**Mus musculus Exosc7 – Exosome complex exonuclease RRP42**

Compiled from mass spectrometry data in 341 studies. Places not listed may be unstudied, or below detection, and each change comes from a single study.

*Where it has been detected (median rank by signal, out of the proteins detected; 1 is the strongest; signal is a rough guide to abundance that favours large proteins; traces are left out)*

  naive CD8+ T cells: rank 1100 of 4700 (2 studies, 950 to 1200)
  activated splenocytes: rank 1200 of 5000 (1 study)
  retinal progenitor cells: rank 1200 of 4700 (1 study)
  marginal zone B cells: rank 1300 of 4900 (1 study)
  splenic marginal zone B cells: rank 1300 of 4900 (1 study)
  spleen T cells: rank 1100 of 3300 (1 study)
  blood progenitor cells: rank 1700 of 8300 (1 study)
  activated CD4+ T cells: rank 1300 of 4600 (2 studies, 960 to 1700)
  mammary tumor cells: rank 1000 of 2700 (1 study)
  spleen B cells: rank 1500 of 5900 (2 studies, 1500 to 1600)
  CD4+ T cells: rank 1700 of 6600 (8 studies, middle half 1400 to 1900)
  hepatoma cells: rank 1900 of 8600 (1 study)
  Pfa1 embryonic fibroblasts: rank 900 of 1900 (1 study)
  NSC-34 cells: rank 1700 of 6300 (1 study)
  small cell lung cancer cells: rank 1600 of 5700 (1 study)
  BV-2 cells: rank 1700 of 6200 (3 studies, 1600 to 2400)
  IMG microglial cells: rank 1900 of 7700 (2 studies, 1800 to 2000)
  T-cell blasts: rank 1400 of 4100 (1 study)
  activated B cells: rank 1900 of 7800 (2 studies, 1800 to 2000)
  CD8+ T cells: rank 1800 of 6500 (14 studies, middle half 1400 to 2000)
  cytotoxic T cells: rank 1800 of 6600 (5 studies, 1600 to 2200)
  B cells: rank 1700 of 6000 (3 studies, 1300 to 2800)
  kidney medullary cells: rank 1500 of 4200 (1 study)
  naive CD4+ T cells: rank 1400 of 3800 (3 studies, 760 to 2000)
  LLC cells: rank 1700 of 5500 (1 study)
  neuroblastoma tumor: rank 2100 of 8200 (2 studies, 1200 to 3000)
  mini-oocytes: rank 1800 of 6000 (1 study)
  anterior presomitic mesoderm: rank 2000 of 7500 (1 study)
  posterior presomitic mesoderm: rank 2000 of 7400 (1 study)
  pancreatic cancer cells: rank 2000 of 7100 (1 study)
  peritoneal macrophages: rank 2000 of 6800 (1 study)
  somites: rank 2100 of 7500 (1 study)
  Neuro-2a cells: rank 2000 of 6900 (3 studies, 1700 to 2500)
  head: rank 1900 of 5800 (1 study)
  Th17 cells: rank 1700 of 4600 (2 studies, 1600 to 1700)
  RAW264.7 cells: rank 1800 of 5300 (3 studies, 1500 to 3700)
  embryonic stem cells: rank 1700 of 4900 (25 studies, middle half 1500 to 1900)
  CLU177 cells: rank 1600 of 4100 (1 study)
  N9 microglia: rank 2000 of 6300 (1 study)
  mIMCD-3 cells: rank 1800 of 5100 (2 studies, 1500 to 2100)
  neocortex: rank 1800 of 5100 (1 study)
  CGR8 cells: rank 2000 of 6000 (1 study)
  natural killer cells: rank 1800 of 4600 (2 studies, 1700 to 1800)
  bone marrow pro/pre-B cells: rank 1700 of 4200 (1 study)
  splenic red pulp macrophages: rank 2100 of 6400 (1 study)
  embryo head: rank 2200 of 7400 (1 study)
  splenic CD4+ T cells: rank 1100 of 1700 (1 study)
  B16 cells: rank 2000 of 5600 (1 study)
  MIN6 cells: rank 1500 of 3000 (1 study)
  calvarial osteoblasts: rank 1900 of 4800 (1 study)
  immortalized macrophages: rank 1900 of 4900 (1 study)
  cancer-associated fibroblasts: rank 2000 of 5500 (1 study)
  Ba/F3 cells: rank 1900 of 4900 (3 studies, 1400 to 2200)
  iKras PDAC cells: rank 1900 of 5100 (1 study)
  spinal cord macrophages: rank 2500 of 8400 (1 study)
  Th2 cells: rank 2300 of 7200 (2 studies, 1000 to 3600)
  B16-F10 cells: rank 2300 of 7400 (1 study)
  pre-B cells: rank 1500 of 3000 (2 studies)
  MutuDC cells: rank 2300 of 6400 (1 study)
  embryo: rank 2100 of 5700 (1 study)
  lung adenocarcinoma cells: rank 2100 of 5500 (1 study)
  small intestine: rank 2400 of 6900 (1 study)
  preCFU-E bone marrow progenitors: rank 1900 of 4400 (1 study)
  NCU10K cells: rank 1700 of 3600 (1 study)
  Hepa 1-6 cells: rank 2300 of 6100 (2 studies, 1400 to 3100)
  T cells: rank 2100 of 5100 (4 studies, 820 to 3000)
  embryonic cerebral cortex: rank 2300 of 6200 (2 studies, 2200 to 2400)
  muscle satellite cells: rank 1500 of 2700 (1 study)
  dorsal root ganglion macrophages: rank 1300 of 1900 (1 study)
  hematopoietic progenitor cells: rank 2400 of 6600 (1 study)
  ovary: rank 2500 of 6900 (2 studies, 1500 to 3500)
  lung tumor-derived cells: rank 1400 of 2000 (1 study)
  neural stem cells: rank 1900 of 4000 (3 studies, 1700 to 2200)
  preMegE bone marrow progenitors: rank 2000 of 4200 (1 study)
  blastocyst: rank 2000 of 4200 (1 study)
  fetal liver HSPCs: rank 1900 of 3800 (1 study)
  AML12 cells: rank 2400 of 5800 (2 studies, 2000 to 2700)
  spleen: rank 2700 of 7500 (9 studies, middle half 2000 to 2900)
  morula: rank 1800 of 3300 (1 study)
  primary myoblasts: rank 2200 of 5000 (2 studies, 1800 to 2600)
  activated T cells: rank 1500 of 2300 (1 study)
  pluripotent stem cells: rank 2700 of 7000 (1 study)
  AML cells: rank 2400 of 5600 (1 study)
  embryonic fibroblasts: rank 2500 of 5900 (18 studies, middle half 2300 to 2900)
  MH22a cells: rank 2600 of 6300 (1 study)
  pancreatic cancer organoids: rank 2300 of 5100 (1 study)
  testis: rank 3000 of 8400 (3 studies, 300 to 4500)
  Paneth cells: rank 2200 of 4600 (1 study)
  Hoxb8 progenitor cells: rank 2200 of 4800 (1 study)
  spermatocytes: rank 2700 of 7000 (1 study)
  microglia: rank 2500 of 6100 (8 studies, middle half 1700 to 2900)
  ML-1 cells: rank 2700 of 7000 (1 study)
  spermatogonia: rank 2500 of 5900 (2 studies, 2300 to 2800)
  fibroblasts: rank 2600 of 6400 (2 studies, 2000 to 3300)
  Paneth cells (Mus musculus with Salmonella enterica): rank 2200 of 4600 (1 study)
  hepatocytes: rank 2700 of 6600 (3 studies, 2300 to 3300)
  Pfa1 cells: rank 2100 of 4100 (1 study)
  gastruloids: rank 2400 of 5000 (1 study)
  bEnd.3 cells: rank 2500 of 5300 (2 studies, 2200 to 2700)
  bone marrow neutrophils: rank 2200 of 4200 (1 study)
  paw skin: rank 2800 of 6900 (2 studies, 2100 to 3500)
  neural retina: rank 2700 of 6200 (2 studies, 2500 to 2900)
  immortalized bone marrow-derived macrophages: rank 2400 of 5100 (3 studies, 1700 to 3300)
  thymus: rank 3000 of 7800 (3 studies, 1900 to 3600)
  colon epithelium (Mus musculus with Citrobacter rodentium): rank 2700 of 6300 (1 study)
  peritoneal exudate cells: rank 2400 of 4700 (1 study)
  colon epithelial cells: rank 2900 of 6800 (3 studies, 2300 to 3300)
  lymph node T cells: rank 2900 of 7000 (1 study)
  cardiac outflow tract: rank 2800 of 6200 (1 study)
  alveolar macrophages: rank 2300 of 4000 (1 study)
  retina: rank 2800 of 5900 (6 studies, 2400 to 3200)
  cortical GFP-negative cells: rank 2300 of 3900 (2 studies, 1900 to 2700)
  γδT17 cells: rank 2900 of 6100 (1 study)
  intestinal organoids: rank 2500 of 4600 (3 studies, 1800 to 4100)
  cultured microglia: rank 3100 of 7000 (1 study)
  bone marrow-derived dendritic cells: rank 2100 of 3200 (1 study)
  lineage-negative bone marrow cells: rank 2400 of 4000 (1 study)
  GT1-7 cells: rank 2500 of 4200 (1 study)
  colon: rank 3300 of 7500 (5 studies, 2700 to 3800)
  skin fibroblasts: rank 2800 of 5400 (1 study)
  intestinal epithelial cells: rank 3300 of 7300 (1 study)
  oocytes: rank 2400 of 3900 (3 studies, 2300 to 2600)
  C2C12 cells: rank 3300 of 7200 (1 study)
  LM3 cells: rank 3000 of 5800 (1 study)
  NIH-3T3 cells: rank 3200 of 6800 (3 studies, 2800 to 3700)
  Hoxb8-derived macrophages: rank 2800 of 5100 (2 studies, 2500 to 3100)
  stomach: rank 3500 of 8000 (2 studies, 3500 to 3600)
  round spermatids: rank 3300 of 7000 (1 study)
  cortical neurons (Mus musculus with West Nile virus): rank 2800 of 4800 (1 study)
  cortical cultures (Mus musculus with Human alphaherpesvirus 1): rank 2600 of 4100 (1 study)
  muscle stem cells: rank 3100 of 5900 (2 studies, 3000 to 3100)
  lung neutrophils: rank 2600 of 4200 (1 study)
  bone marrow monocytes: rank 2600 of 4100 (1 study)
  spinal cord stem cell cultures: rank 2900 of 4900 (1 study)
  subcutaneous adipose tissue: rank 3800 of 8700 (1 study)
  visceral adipose tissue: rank 3800 of 8700 (1 study)
  lung tumor: rank 2800 of 4400 (1 study)
  peritoneal mast cells: rank 2800 of 4700 (1 study)
  preosteoclasts: rank 3100 of 5600 (1 study)
  KPK cells: rank 2600 of 3700 (1 study)
  nucleus pulposus: rank 2800 of 4300 (1 study)
  jejunum: rank 3700 of 7600 (2 studies, 3700 to 3800)
  lung fibroblasts: rank 3600 of 7100 (1 study)
  forebrain: rank 3700 of 7600 (1 study)
  pancreas: rank 3700 of 7400 (2 studies, 3600 to 3900)
  pericytes: rank 3100 of 5000 (1 study)
  J774A.1 cells: rank 3400 of 5900 (1 study)
  liver sinusoidal endothelial cells: rank 3500 of 6500 (1 study)
  cortical astrocytes: rank 3600 of 6500 (1 study)
  liver: rank 3500 of 6400 (31 studies, middle half 2700 to 4000)
  cortical neurons: rank 3300 of 5500 (3 studies, 2000 to 4100)
  cortical cultures: rank 2900 of 4200 (1 study)
  corpus callosum: rank 3000 of 4500 (1 study)
  pancreatic islets: rank 4100 of 8400 (3 studies, 3800 to 4100)
  bone marrow inflammatory monocytes: rank 3700 of 6700 (1 study)
  subcutaneous white adipose tissue: rank 3700 of 6900 (2 studies, 2800 to 4600)
  heart: rank 3400 of 5500 (3 studies, 3100 to 3500)
  mast cells: rank 3800 of 6600 (1 study)
  intestine: rank 4100 of 7800 (2 studies, 3700 to 4600)
  kidney: rank 4000 of 7100 (8 studies, middle half 3300 to 4400)
  primary neurons: rank 4500 of 9200 (1 study)
  bone marrow-derived macrophages: rank 3800 of 6300 (5 studies, 1700 to 4300)
  dentate gyrus: rank 3300 of 4700 (1 study)
  forebrain excitatory neurons: rank 3300 of 4700 (1 study)
  lung: rank 3900 of 6600 (9 studies, middle half 3300 to 4400)
  brown adipose tissue: rank 4300 of 7900 (1 study)
  brain: rank 4600 of 8600 (4 studies, 3400 to 7200)
  blood myeloid cells: rank 3800 of 6000 (1 study)
  sciatic nerve: rank 4200 of 7200 (2 studies, 3400 to 5000)
  ileum: rank 3900 of 6100 (1 study)
  E0771 cells: rank 3900 of 6000 (1 study)
  astrocytes: rank 4200 of 6800 (2 studies, 4100 to 4300)
  thoracic aorta: rank 4500 of 7900 (1 study)
  distal colon: rank 4000 of 6000 (1 study)
  skeletal muscle: rank 4500 of 7500 (2 studies, 3900 to 5200)
  epididymal white adipose tissue: rank 4300 of 6700 (2 studies)
  brain endothelial cells: rank 4300 of 6400 (2 studies, 3700 to 4900)
  gonadal white adipocytes: rank 4700 of 7600 (1 study)
  hypothalamus: rank 4400 of 6300 (1 study)
  kidney glomerulus: rank 5500 of 8800 (1 study)
  hippocampal neurons: rank 5400 of 8000 (1 study)
  hippocampus: rank 5600 of 8400 (1 study)
  thalamus: rank 5900 of 8800 (1 study)
  dorsal root ganglion: rank 5900 of 8800 (2 studies, 5300 to 6400)

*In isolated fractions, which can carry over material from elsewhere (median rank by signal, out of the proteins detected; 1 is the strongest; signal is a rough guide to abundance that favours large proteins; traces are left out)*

  C2C12 cells, nucleus: rank 920 of 5800 (1 study)
  embryonic stem cells, nucleus: rank 1000 of 6700 (1 study)
  J774 macrophages, light membranes: rank 810 of 3100 (1 study)
  pluripotent stem cells, chromatin: rank 1600 of 5600 (1 study)
  brain microvessels, microvascular fragments: rank 2100 of 9100 (1 study)
  embryonic stem cells, chromatin: rank 2100 of 7900 (1 study)
  bone marrow, cytoplasm: rank 2000 of 7300 (1 study)
  bone marrow, membranes: rank 2400 of 8900 (1 study)

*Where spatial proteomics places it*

  nucleus, non-chromatin: E14TG2a cells
  nucleus: liver

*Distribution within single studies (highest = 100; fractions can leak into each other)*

  microglia 100, BV-2 cells 52, cultured microglia 30

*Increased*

  trametinib plus nintedanib (3 days) vs untreated [secreted proteins in concentrated culture supernatant of mouse 9091 pancreatic cancer cells]: 2× (n=3)
  blastocyst vs full-grown oocyte [blastocysts from C57BL/6J female x PWK/PhJ male mice, cultured in vitro from 8-cell embryos vs full-grown oocytes of C57BL/6J female mice]: 3.2× (n=2)
  day 3 vs day 0 of reprogramming, wild-type [mouse embryonic fibroblasts and early iPSC colonies during reprogramming with Yamanaka factors]: 2.1× (n=3)
  day 3 vs day 0 of reprogramming, CYLD-deficient [mouse embryonic fibroblasts and early iPSC colonies during reprogramming with Yamanaka factors]: 1.6× (n=3)
  liver-specific Lonp1 knockout vs wild type [liver of mice]: 1.6× (n=3)
  4F mini-oocytes (day 21) vs in vivo fully grown oocytes [oocyte-like cells (mini-oocytes) induced in culture from mouse embryonic stem cells vs fully grown oocytes collected from ovaries of mice]: 4.1× (n=3)
  8F mini-oocytes (day 21) vs in vivo fully grown oocytes [oocyte-like cells (mini-oocytes) induced in culture from mouse embryonic stem cells vs fully grown oocytes collected from ovaries of mice]: 3× (n=3)
  Pkp2 conditional knockout vs control [right ventricle of mice]: 1.5× (n=5)

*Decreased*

  4 weeks vs 1 week of age [brain of C57BL/6J mice]: 1.9× (n=9)
  C. rodentium-attached vs non-attached cells, wild-type infection at 6 dpi [EpCAM+ colonic epithelial cells sorted from distal colon of C57BL/6 mice]: 1.6× (n=3)
  C. rodentium-attached vs non-attached cells, CRM12 infection at 6 dpi [EpCAM+ colonic epithelial cells sorted from distal colon of C57BL/6 mice]: 1.4× (n=3)
  2i + LIF medium vs serum + LIF medium [chromatin purified by SPACE from 46C mouse embryonic stem cells]: 1.6× (n=2)
  day 4 neutrophils vs day 0 progenitors, control cells [neutrophils differentiated from mouse Hoxb8 cells for 4 days vs mouse Hoxb8 cell-derived progenitors, before differentiation]: 2.3× (n=3)
  4-OHT-induced Cdk8 deletion (Cdk8/19 knockout) vs ethanol vehicle [small intestinal organoids from VillinCreER T2 Cdk8 flox/flox Cdk19 knockout mice]: 1.6× (n=3)
  ethanol vs untreated, in Bbs4 knockout cells [mouse kidney medullary (KM) cells]: 2.2× (n=3)
  IgE and IL-4 vs untreated [cultured primary mouse mast cells]: 1.5× (n=4)
  postnatal day 5 vs day 2 [oocytes isolated from mouse ovaries]: 1.9× (n=6)
  IFN-γ and LPS (24 h) vs untreated [mouse RAW264.7 macrophage cell line]: 2.6× (n=3, technical repeats)

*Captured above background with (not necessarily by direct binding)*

  Mta2-GFP pull-down vs untagged control pull-down [anti-GFP pull-downs from nuclear extracts of mouse E14 embryonic stem cells]: quantified only in Mta2 bait (n=3, technical repeats)
  HRP-coated bead phagosome labeling vs BSA-coated bead (no HRP) control [phagosome lumen proximity-labeling pull-downs from immortalized mouse bone marrow-derived macrophages]: quantified only in HRP bead (n=3)
  HRP-coated E. coli phagosome labeling vs unlabeled E. coli control [phagosome lumen proximity-labeling pull-downs from immortalized mouse bone marrow-derived macrophages]: quantified only in HRP E. coli (n=3)
  DIS3L-GFP pull-down vs wild-type mock pull-down [anti-GFP pull-downs from liver of Dis3l-GFP knock-in mice and wild-type mice]: quantified only in Liver DIS3L-GFP (n=2)
  EED pull-down from wild-type vs Eed knockout cells [anti-EED pull-downs from mouse trophoblast stem cells]: quantified only in wild type (n=3)

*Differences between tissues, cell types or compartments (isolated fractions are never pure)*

  kidney vs liver, ZT4 [Mus musculus nuclear extract]: 1.6× lower (n=3)
  kidney vs liver, ZT7 [Mus musculus nuclear extract]: 1.9× lower (n=3)
  liver vs brain [Mus musculus]: 2.1× higher (n=2)
  lung vs liver, ZT7 [Mus musculus nuclear extract]: 2.1× lower (n=3)
  nucleus vs whole cell input [mouse neural stem cells]: 1.8× higher (n=4)
  sorted mast cells vs total peritoneal exudate cells [Mus musculus]: 1.9× lower (n=6)
  TIS vs parental cell lysate [Mus musculus T-cell blasts]: 17× lower (n=3)
  exosomes vs parental cell lysate [Mus musculus T-cell blasts]: 13× lower (n=3)
  thymus vs spleen [Mus musculus]: 1.7× lower (n=3)